## UBX domain-containing protein (NCU08955) in Neurospora crassa

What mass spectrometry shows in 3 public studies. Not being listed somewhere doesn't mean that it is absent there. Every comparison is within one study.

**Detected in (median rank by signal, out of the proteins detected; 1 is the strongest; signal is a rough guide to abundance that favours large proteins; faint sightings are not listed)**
• conidia | #970 of 3600 (1 study)
• mycelium | #1100 of 3600 (1 study)
• cultured cells | #1300 of 3200 (2 studies, 1300 to 1400)